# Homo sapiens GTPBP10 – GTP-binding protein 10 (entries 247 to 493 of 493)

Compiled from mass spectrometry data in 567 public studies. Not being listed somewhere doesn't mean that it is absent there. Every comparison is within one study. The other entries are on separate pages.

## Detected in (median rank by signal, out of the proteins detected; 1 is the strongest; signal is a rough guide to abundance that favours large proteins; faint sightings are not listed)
MAST109 cells	rank 4200 of 8700 (1 study)
aortic endothelial cells	rank 4200 of 8600 (1 study)
hepatocytes	rank 3300 of 5200 (1 study)
luminal progenitor cells	rank 3500 of 5800 (1 study)
iPSC-derived endothelial cells	rank 3700 of 6700 (1 study)
A375R cells	rank 3400 of 5600 (1 study)
acute myeloid leukemia cells	rank 3000 of 4300 (1 study)
MD55A3 cells	rank 4000 of 7700 (1 study)
KM12SM cells	rank 3700 of 6700 (1 study)
bone marrow plasma cells	rank 3500 of 5900 (1 study)
LS174T cells	rank 3500 of 6000 (1 study)
iPSC-derived cardiomyocytes	rank 3700 of 6500 (3 studies, 3400 to 4400)
embryoid bodies	rank 3900 of 7200 (1 study)
LM3 cells	rank 3300 of 5300 (1 study)
HUVEC-CS cells	rank 3500 of 5900 (1 study)
Mast97 cells	rank 4300 of 8700 (1 study)
cholangiocytes	rank 4000 of 7500 (1 study)
right atrium	rank 3400 of 5200 (2 studies, 3300 to 3400)
liver sinusoidal endothelial cells	rank 3800 of 6800 (1 study)
PC-3 cells	rank 3900 of 6900 (7 studies, 3100 to 4600)
MelJuSo cells	rank 3800 of 6700 (1 study)
SW1990 cells	rank 3900 of 7000 (1 study)
SK-MEL-2 cells	rank 3800 of 6600 (1 study)
LGG275 astrocytoma cells	rank 3400 of 5300 (1 study)
hESC-derived organoids	rank 4000 of 7200 (1 study)
pericytes	rank 3800 of 6500 (1 study)
HEL92.1.7 cells	rank 3600 of 5800 (1 study)
heart left ventricle	rank 3900 of 6800 (2 studies, 3100 to 4600)
UT-7 cells	rank 3600 of 5900 (1 study)
TIG-3 cells	rank 3900 of 6700 (1 study)
JeKo-1 cells	rank 3500 of 5500 (1 study)
Merkel cell carcinoma xenograft tumor (Homo sapiens with Mus musculus)	rank 4900 of 11000 (1 study)
cervical squamous cell carcinoma cells	rank 3800 of 6300 (1 study)
MV4-11 cells	rank 4000 of 7000 (4 studies, 3500 to 4400)
NCI-H292 cells	rank 3700 of 6000 (1 study)
cancer-associated fibroblasts	rank 3800 of 6400 (1 study)
LPS141 cells	rank 4400 of 8200 (1 study)
SKOV3-IP1 cells	rank 3800 of 6300 (1 study)
colon cancer cells	rank 3800 of 6100 (1 study)
HPAF-II cells	rank 3400 of 4900 (1 study)
blood outgrowth endothelial cells	rank 4500 of 8300 (1 study)
SET-2 cells	rank 3800 of 5900 (1 study)
induced hepatocytes	rank 3800 of 5900 (1 study)
peripheral blood mononuclear cells	rank 3700 of 5700 (2 studies, 3200 to 4200)
myocardium	rank 3800 of 6000 (1 study)
testis	rank 3700 of 5700 (1 study)
CD34+ hematopoietic stem/progenitor cells	rank 4100 of 7000 (1 study)
cerebral organoids	rank 3500 of 5100 (2 studies, 3300 to 3800)
hTERT RPE-1 cells	rank 4400 of 7800 (2 studies, 3800 to 5000)
cardiac endothelial cells	rank 4500 of 8400 (1 study)
Hs 578T cells	rank 3800 of 5800 (1 study)
osteoblasts	rank 4200 of 7100 (1 study)
ML-2 cells	rank 3800 of 5800 (1 study)
liver endothelial cells	rank 4600 of 8400 (1 study)
LP-1 cells	rank 4500 of 8100 (1 study)
HAP1 cells	rank 4200 of 7100 (9 studies, middle half 3200 to 4700)
VL-17A cells	rank 3900 of 6100 (1 study)
OVCAR-8 cells	rank 4000 of 6300 (2 studies, 3900 to 4100)
EGI-1 cells	rank 3800 of 5800 (1 study)
colon goblet cells	rank 4100 of 6800 (1 study)
QBI-293 cells	rank 4200 of 7000 (1 study)
DAOY cells	rank 4200 of 7000 (1 study)
RCC4 cells	rank 4000 of 6300 (1 study)
kidney	rank 4100 of 6400 (1 study)
HEL cells	rank 3800 of 5500 (1 study)
left atrium	rank 3700 of 5300 (1 study)
iPSC-derived macrophages	rank 4900 of 9100 (1 study)
differentiated neural progenitor cells	rank 3900 of 5900 (1 study)
left ventricle	rank 4000 of 6200 (3 studies, 3200 to 5000)
CD8+ CAR-T cells	rank 4100 of 6400 (1 study)
pericytes (Homo sapiens with Human immunodeficiency virus 1 with Severe acute respiratory syndrome coronavirus 2)	rank 4100 of 6500 (1 study)
OCI-AML2 cells	rank 4000 of 6100 (1 study)
colorectal tumor	rank 4600 of 8000 (2 studies, 3400 to 5800)
MOLT-4 cells	rank 4000 of 6100 (1 study)
iPSC-derived astrocytes (Homo sapiens with JC polyomavirus)	rank 4500 of 7600 (1 study)
stem cell-derived cerebral organoids	rank 3900 of 5600 (1 study)
ovarian clear cell carcinoma cells	rank 4100 of 6100 (1 study)
liver	rank 4300 of 6600 (2 studies, 3300 to 5200)
HEK293 Flp-In cells	rank 4900 of 8400 (1 study)
ovarian tumor	rank 5000 of 8900 (1 study)
pericytes (Homo sapiens with Severe acute respiratory syndrome coronavirus 2)	rank 4300 of 6500 (1 study)
iPSC-derived neurons	rank 4400 of 6900 (3 studies, 2100 to 5600)
prefrontal cortex	rank 5000 of 8500 (1 study)
ARPE-19 cells	rank 4900 of 8300 (1 study)
colon organoids	rank 4700 of 7500 (1 study)
midbrain organoids	rank 4300 of 6300 (1 study)
OECM-1 cells	rank 4400 of 6700 (1 study)
foreskin fibroblasts	rank 4700 of 7200 (1 study)
A549-hACE2 cells	rank 4500 of 6700 (1 study)
SaOS-2 cells	rank 4600 of 7000 (1 study)
A549-hACE2 cells (Homo sapiens with Severe acute respiratory syndrome coronavirus 2)	rank 4500 of 6700 (1 study)
transplanted colon organoids	rank 4600 of 6700 (1 study)
skin tumor	rank 4500 of 6500 (1 study)
iPSC-derived midbrain progenitor cells	rank 4600 of 6700 (1 study)
valve interstitial cells	rank 4900 of 7600 (1 study)
Flp-In 293 cells	rank 5100 of 7700 (1 study)
iPSC-derived neural cells	rank 5300 of 8300 (1 study)
lentoid bodies	rank 5400 of 8700 (1 study)
OPM-2 cells	rank 5300 of 8100 (1 study)
Ewing sarcoma cells	rank 5000 of 7300 (1 study)
head and neck squamous cell carcinoma tumor	rank 5800 of 9200 (1 study)
endothelial colony forming cells	rank 5800 of 8300 (1 study)

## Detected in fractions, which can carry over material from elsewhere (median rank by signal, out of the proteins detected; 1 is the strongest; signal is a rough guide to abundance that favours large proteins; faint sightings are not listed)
PC-3 cells, membranes	rank 440 of 4600 (1 study)
K562 cells, mitochondria	rank 490 of 3100 (1 study)
U2OS cells, mitochondria	rank 440 of 2100 (1 study)
K562 cells, mitochondria soluble fraction	rank 450 of 2200 (1 study)
MOLM-13 cells, mitochondria	rank 450 of 2100 (1 study)
SH-SY5Y cells, mitochondria	rank 560 of 3000 (1 study)
HEK293T cells, mitochondria	rank 580 of 2800 (1 study)
HEK293 cells, mitochondria	rank 620 of 2800 (5 studies, 210 to 1400)
RPE1 cells, chromatin	rank 1000 of 4600 (1 study)
IMR-90 cells, soluble fraction	rank 2100 of 7100 (1 study)

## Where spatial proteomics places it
mitochondrion (UniProt gives nucleus and nucleolus)	U2OS cells, Flp-In 293 cells, MRC-5 cells, fibroblasts, HFFF2 cells, liver, HEK293 cells, iNeurons, CFBE41o- cells, A549 cells

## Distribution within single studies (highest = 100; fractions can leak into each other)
biliary tract cancer cell lines 100, prostate cancer cell lines 72, large intestine cancer cell lines 68, thyroid cancer cells 68, down to haematopoietic and lymphoid cancer cell lines 46
SK-BR-3 cells 100, HCC1569 cells 70, LCC2 cells 67, HCC1187 cells 62, down to MCF7 cells 54
HCC2157 cells 100, BT-549 cells 65, MDA-MB-231 cells 64, MDA-MB-453 cells 60, down to MDA-MB-468 cells 47
HT-29 cells 100, RKO cells 64, induced pluripotent stem cells 54
HL-60 cells 100, KG-1 cells 75, PLB-985 cells 65, MM6 cells 60, down to OCI-AML2 cells 23
SU.86.86 cells 100, TT cells 94, KYSE-270 cells 81, COR-L24 cells 41
HepG2 cells 100, HuH-6 cells 85, HuH-1 cells 84, Hep3B cells 76, down to SNU-387 cells 39
SK-MEL-2 cells 100, NCI-H1975 cells 98, K562 cells 85, BLM cells 75, down to LPS141 cells 40
AsPC-1 cells 100, HPAC cells 47, Panc 10.05 cells 43, PANC-1 cells 42, down to SW1990 cells 20
LNCaP cells 100, RKO cells 77, MCF7 cells 66, K562 cells 48, down to Jurkat cells 12
HepG2 cells 100, Huh-6 cells 86, HuH-1 cells 85, Hep3B cells 76, down to SNU-387 cells 39
fractions of MDA-MB-231 cells: motile vesicles 100, blebbisomes 54, large extracellular vesicles 20, small extracellular vesicles 4

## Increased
human 22Rv1 prostate cancer cells vs human RWPE-1 benign prostate epithelial cells | 22Rv1 prostate cancer cells vs benign RWPE-1 cells, both in MEM | 2x (n=3)
primary B cells isolated from human peripheral blood and cultured | EBV infection (2 days) vs uninfected | 1.5x (n=3)
primary B cells isolated from human peripheral blood and cultured | EBV infection (4 days) vs uninfected | 1.9x (n=3)
primary B cells isolated from human peripheral blood and cultured | EBV infection (7 days) vs uninfected | 1.8x (n=3)
surgically resected breast tissue from patients with triple-negative breast cancer | triple-negative breast tumor vs matched adjacent non-tumor tissue | 1.9x (n=9)
colon tissue from colorectal cancer patients | colorectal cancer tumor vs adjacent normal tissue | 1.6x (n=45)
human FreeStyle 293-F (HEK293) suspension cells | AAV5 triple transfection (72 h) vs mock transfection | 2.2x (n=3)
human HEK293 cells | alternative oxidase expression vs none, in COX4I1/COX4I2 knockout cells | 5.2x (n=3, technical repeats)
human HEK293 cells | MFN2-FLAG re-expression vs MFN2 knockout | 1.6x (n=5)
human HEK293 cells | AOX expression in COX6B1 knockout vs COX6B1 knockout | 1.9x (n=3)
mitoplasts from human HEK293 cells | ATPAF1, ATPAF2 and FMC1 triple knockout vs wild type | 1.5x (n=2)
human HFF-1 foreskin fibroblasts | HCMV infection (72 h) vs mock, in wild-type cells | 1.6x (n=4)
human HMC3 microglial cells | narciclasine (24 h) vs DMSO | 1.9x (n=3)
human HMC3 microglial cells | Torin2 (24 h) vs DMSO | 2x (n=3)
human induced pluripotent stem cells 201B7 vs human dermal fibroblasts HDF1388 in culture | iPSC 201B7 vs parental dermal fibroblasts | 2.2x (n=3)
human Ff-I01 iPSCs differentiated into hepatocyte-like cells in 2D culture | day 17 of differentiation vs day 0 iPSCs | 1.6x (n=2)
liver tissue from patients with hepatocellular carcinoma | hepatocellular carcinoma tumor vs adjacent non-tumor tissue | 2.4x (n=124)
immune cell-depleted cell pellets (tumor, hepatocyte and stromal cells) from liver tissue of patients with hepatocellular carcinoma | hepatocellular carcinoma tumor vs adjacent non-tumorous liver | 3.4x (n=29)
human LNCaP prostate cancer cells vs human RWPE-1 benign prostate epithelial cells | LNCaP prostate cancer cells vs benign RWPE-1 cells, both in MEM | 2.3x (n=3)
human MDA-MB-231 triple-negative breast cancer cells | radioresistant vs parental (radiosensitive) | 1.8x (n=3)
human induced pluripotent stem cell-derived retinal pigment epithelium monolayers | 48 h after enzymatic dissociation vs undissociated monolayer | 1.6x (n=3)
PMA-differentiated human THP-1 macrophages | MVA infection (12 h) vs mock-infected (12 h) | 1.3x (n=2)
human UM-Chor1 chordoma cells expressing Cas9 | TBXT-inhibiting DARPin D4 vs control DARPin E3_5, both with non-targeting sgRNA | 1.7x (n=3)

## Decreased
human 22Rv1 prostate cancer cells | PeS-9 (4 µM, 48 h) vs DMSO vehicle | 1.8x (n=3)
human C3A hepatocellular carcinoma cells | 3D culture vs 2D culture | 1.6x (n=3)
cultured human cancer cells | IMT1 (24 h) vs untreated | 6x (n=5)
cultured human cancer cells | IMT1 (48 h) vs untreated | 3.9x (n=5)
cultured human cancer cells | IMT1 (96 h) vs untreated | 3.4x (n=5)
human cerebral organoids derived from stem cells | day 43 vs day 0 of differentiation | 2.5x (n=4)
human cerebral organoids derived from stem cells | day 70 vs day 0 of differentiation | 3.2x (n=4)
human cerebral organoids derived from stem cells | day 120 vs day 0 of differentiation | 4.2x (n=4)
10-week cortical organoids differentiated from human induced pluripotent stem cells vs human induced pluripotent stem cells (UCLiOO017-A-1 line) | cortical organoids (IDMA medium) vs undifferentiated iPSCs | 5.3x (n=3)
10-week cortical organoids differentiated from human induced pluripotent stem cells vs human induced pluripotent stem cells (UCLiOO017-A-1 line) | cortical organoids (BrainPhys medium) vs undifferentiated iPSCs | 3.5x (n=3)
human cultured cells | cysteine vs untreated | 1.9x (n=3)
embryoid bodies differentiated from human HS980 embryonic stem cells vs human HS980 embryonic stem cells | embryoid body differentiation vs undifferentiated stem cells | 1.4x (n=3)
human HCT116 colorectal cancer cells | CSC-enriched spheroids in serum-free 3D culture vs adherent parental cells in serum-containing medium | 4.1x (n=3)
crude chromatin fraction of human HEK293 cells | heat shock vs control | 3.2x (n=3)
crude chromatin fraction of human HEK293 cells | heat shock followed by recovery vs control | 2.8x (n=3)
human HEK293 cells | MFN2 knockout vs wild type | 1.7x (n=5)
human HEK293 cells | COX6B1 knockout vs wild type | 3.8x (n=3)
human HEK293 cells | ATP5F1B knockout vs wild type | 3.1x (n=3)
human HEK293 cells | SDHA knockout vs control | 1.8x (n=3)
human HEK293T cells | chronic heat stress 39 °C for 1 day vs 37 °C, wild type | 1.7x (n=3)
human HEK293T cells | chronic heat stress 39 °C for 4 days vs 37 °C, wild type | 1.9x (n=3)
human HEK293T cells | chronic heat stress 39 °C for 1 day vs 37 °C, Hsp90α knockout | 2.8x (n=3)
human HEK293T cells | chronic heat stress 39 °C for 4 days vs 37 °C, Hsp90α knockout | 2.6x (n=3); this study has 2 more such comparisons
CD34-positive hematopoietic stem cells from mobilized peripheral blood of healthy donors, expanded in vitro | 14 days on 2D polystyrene vs day 0 | 2.1x (n=4)
CD34-positive hematopoietic stem cells from mobilized peripheral blood of healthy donors, expanded in vitro | 14 days on 3D PDMS scaffolds vs day 0 | 2.1x (n=4)
human HT-29 colorectal adenocarcinoma cells | 50 µM mitragynine (24 h) vs DMSO vehicle | 1.6x (n=5)
human Huh7 hepatoma cells | SARS-CoV infection (48 h) vs mock | 1.3x (n=3)
human Huh7.5 hepatoma cells transduced with lentivirus | dengue virus 2 infection vs mock, in empty-vector control cells | 1.6x (n=5)
proliferative early-passage human IMR90 lung fibroblasts | hydrogen peroxide (2 h, lysed 24 h later) vs untreated | 1.9x (n=3)
induced hepatocytes differentiated from human iPSCs in culture vs human induced pluripotent stem cells | induced hepatocytes vs iPSCs, both control | 2.3x (n=5)
human hiPSC-derived Ngn2-induced neurons vs human hiPSCs | Ngn2-induced neurons (18 days) vs hiPSCs | 2.9x (n=2)
H9 human embryonic stem cells differentiating into induced neurons by NGN2 induction | day 6 vs day 0 of neuronal differentiation | 1.4x (n=2)
H9 human embryonic stem cells differentiating into induced neurons by NGN2 induction | day 8 vs day 0 of neuronal differentiation | 1.8x (n=2)
H9 human embryonic stem cells differentiating into induced neurons by NGN2 induction | day 10 vs day 0 of neuronal differentiation | 1.9x (n=2)
H9 human embryonic stem cells differentiating into induced neurons by NGN2 induction | day 12 vs day 0 of neuronal differentiation | 2.2x (n=2)
human iPSC-derived cells carrying doxycycline-inducible NGN2, cultured feeder-free | day 7 of neuronal induction vs undifferentiated iPSCs | 1.5x (n=3)
human KOLF2.1J iPSCs differentiated into neurons in culture | day 7 of neuronal differentiation vs undifferentiated iPSCs | 2.1x (n=5)
human KOLF2.1J iPSCs differentiated into neurons in culture | day 10 of neuronal differentiation vs undifferentiated iPSCs | 1.9x (n=5)
human KOLF2.1J iPSCs differentiated into neurons in culture | day 14 of neuronal differentiation vs undifferentiated iPSCs | 2.2x (n=5)
human KOLF2.1J iPSCs differentiated into neurons in culture | day 21 of neuronal differentiation vs undifferentiated iPSCs | 1.9x (n=5)
human KOLF2.1J iPSCs differentiated into neurons in culture | day 28 of neuronal differentiation vs undifferentiated iPSCs | 2.8x (n=5)
human NGN3-inducible iPSC-derived neurons (NGN3m line) differentiated in culture | day 3 vs day 0 of doxycycline-induced NGN3 differentiation | 1.6x (n=3)
human Ff-I01 iPSCs differentiated into hepatocyte-like cells in 2D culture | day 4 of differentiation vs day 0 iPSCs | 1.3x (n=2)
human JeKo-1 mantle cell lymphoma cells with CRISPR activation | CTL019 CAR-T cells (3 days) vs no CAR-T cells, non-targeting control | 1.7x (n=3)
NP-40-soluble proteins of human K562 cells | heat shock (0 h recovery) vs mock shock | 1.4x (n=3)
NP-40-soluble proteins of human K562 cells | heat shock (1 h recovery) vs mock shock | 1.3x (n=3)
NP-40-soluble proteins of human K562 cells | heat shock (2 h recovery) vs mock shock | 1.4x (n=3)
NP-40-soluble proteins of human K562 cells | heat shock (3 h recovery) vs mock shock | 1.6x (n=3)
human LNCaP prostate cancer cells | GC7 vs untreated | 2x (n=3)
human LUHMES cells differentiated towards neurons in culture | day 15 of differentiation vs day 0, wild type | 5.7x (n=3)
human MCF-7 breast cancer cells | FGF2 (24 h) vs control | 1.6x (n=3)
human MDA-MB-231 breast cancer cells | palbociclib (7 days) vs DMSO, in serum-containing medium | 1.4x (n=2)
human MDA-MB-231 breast cancer cells | palbociclib (7 days) vs DMSO, serum-free medium for the last 24 h | 1.4x (n=3)
human MOLM-14 acute myeloid leukemia cells | 100 nM crenolanib vs DMSO control | 1.3x (n=3)
human PC3 prostate cancer cells vs human RWPE-1 benign prostate epithelial cells | PC3 prostate cancer cells vs benign RWPE-1 cells, both in MEM | 1.6x (n=3)
human PC3 cells | compound T (48 h) vs DMSO | 1.6x (n=3)
primary human hepatocytes in culture | interleukin-6 plus diclofenac vs interleukin-6 alone (6 h) | 1.6x (n=3)
human ReNcell neural stem cells differentiated into neurons | day 3 vs day 0 of neuronal induction, 2D culture | 1.7x (n=2)
human ReNcell neural stem cells differentiated into neurons | day 8 vs day 0 of neuronal induction, 2D culture | 2.2x (n=2)
human ReNcell neural stem cells differentiated into neurons | day 18 vs day 0 of neuronal induction, 2D culture | 1.7x (n=2)
human ReNcell neural stem cells differentiated into neurons | day 3 vs day 0 of neuronal induction, 3D culture | 1.8x (n=2); this study has 2 more such comparisons
human RPE1 cells arrested in G1 with palbociclib | palbociclib 6 days vs 2 days | 1.4x (n=3)
in vitro differentiated human SGBS adipocytes | 10 µM TBBPA vs DMSO (8 days) | 1.7x (n=4)
human SH-SY5Y neuroblastoma cells | differentiated vs undifferentiated, wild type | 1.5x (n=3)
human SH-SY5Y neuroblastoma cells | differentiation for 10 days vs undifferentiated, wild type | 1.7x (n=3)
human SKOV3-IP1 ovarian cancer cells | 500 nM decitabine vs untreated | 1.7x (n=3)
human pluripotent stem cells differentiating into cerebral organoids | 8 days vs 0 min of differentiation | 1.3x (n=4)
human SW1222 colorectal cancer cells | hypoxia vs normoxia, both at pH 6.4 | 1.9x (n=3)
post-mortem middle temporal lobe grey matter from human donors | early-onset Alzheimer's disease vs age-matched cognitively unimpaired younger controls | 1.5x (n=11)
human U1 promonocytic cells latently infected with HIV-1 | DON vs untreated | 2.1x (n=3)
human U1 promonocytic cells latently infected with HIV-1 | DON plus prostratin vs untreated | 2.3x (n=3)
human U937 promonocytic cells | DON vs untreated | 1.4x (n=3)
human U937 promonocytic cells | DON plus prostratin vs untreated | 1.5x (n=3)
human WI-38 fibroblast cells | aging vs control | 2.3x

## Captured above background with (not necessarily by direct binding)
anti-HA pull-downs from human A549 cells expressing HA-tagged viral proteins | HA-SARS-CoV ORF9b pull-down vs control pull-down | 3.1x (n=4)
anti-His pull-downs from human A549 lung carcinoma cells transfected with GFP-His-tagged constructs | NCAP-GFP-His pull-down vs GFP-His alone, both after 100 µM arsenite for 1 h | 3x (n=3)
RNA pull-downs from nuclear extract of human cultured cells | modified AMANZI A RNA pull-down vs sense control RNA pull-down | quantified only in AMANZI A modified (n=3)
RNA pull-downs from nuclear extract of human cultured cells | unmodified AMANZI A RNA pull-down vs sense control RNA pull-down | quantified only in AMANZI A unmodified (n=3)
streptavidin pull-downs from human cultured cells expressing BirA*-Flag fusions | PHB2-BirA*-Flag pull-down vs BirA*-Flag alone | 5.7x (n=3)
anti-GFP pull-downs from human HEK293 cells expressing ZCCHC4-GFP vs anti-GFP pull-downs from human HEK293 cells expressing GFP | ZCCHC4-GFP pull-down vs GFP alone | quantified only in ZCCHC4-GFP (n=6)
streptavidin pull-downs of biotinylated proteins from mitochondria of human HEK293 Flp-In T-REx cells expressing BirA* fusions | GTPBP8-BirA* vs mitochondrial targeting sequence-BirA* control | 4x (n=3)
streptavidin pull-downs of biotinylated proteins from human HEK293 cells expressing split-TurboID constructs | RAB5C-SAMM50 split-TurboID vs SAMM50 C-terminal half alone, both with Twinkle K319E expression | quantified only in RAB5C-SAMM50 split (n=4)
pull-downs with recombinant AMP-Rlig1 from lysates of human HEK293 Rlig1-knockout cells vs pull-downs with beads alone from lysates of human HEK293 Rlig1-knockout cells | AMP-Rlig1 pull-down vs bead control, unstressed cells | 10x (n=3)
antibody-guided proximity-labeling pull-downs from human HEK293T cells | anti-SSBP1 antibody vs control IgG | quantified only in SSBP1 antibody (n=3)
anti-FLAG pull-downs from human HEK293T cells | NDUFAB1-FLAG pull-down vs wild-type control pull-down | 3.1x (n=3)
Strep-tag pull-downs from human HEK293T cell lysate with recombinant H1.2 bait vs Strep-tag pull-downs from human HEK293T cell lysate with no bait protein | H1.2 pull-down vs beads only | quantified only in H1.2 wild-type (n=3)
streptavidin pull-downs of APEX2-biotinylated proteins from human HEK293T cells | lysosomal APEX2 (LAMP1) vs cytosolic APEX2 (NES) | 2.8x (n=3)
anti-FLAG pull-downs from human HEK293T cells transfected with N-terminal Strep-Flag-tagged constructs | CEP70 CC1-2 fragment pull-down vs RAF1 control pull-down | 2.7x (n=6)
anti-FLAG pull-downs from human RCC4 cells | Flag-VHL pull-down vs control pull-down | quantified only in Flag-VHL (n=3)

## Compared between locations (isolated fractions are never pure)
Homo sapiens | cancer-associated fibroblasts vs cancer cell lines | 2.3x lower (n=3)
Homo sapiens CD4+ T cells | nucleus vs cytosol, resting cells | 5x higher (n=3)
Homo sapiens CD4+ T cells | membrane/organelle fraction vs cytosol, resting cells | 4.9x higher (n=3)
Homo sapiens | foreskin fibroblasts vs H9 embryonic stem cells | 1.5x lower (n=3)
Homo sapiens | foreskin fibroblasts vs HS980 embryonic stem cells | 1.3x lower (n=3)
Homo sapiens | HepG2 cells vs PH5CH hepatocytes | 1.5x higher (n=3)
Homo sapiens | HT-29 cells vs iPSCs | 1.9x higher (n=3)
extracellular vesicles from human MDA-MB-231 breast cancer cells | MoVes vs small EVs | 23x higher (n=3)
human neural stem cells | nucleus vs whole cell input | 1.6x lower (n=4)
human neural stem cells | nucleus vs cytosol | 1.6x lower (n=4)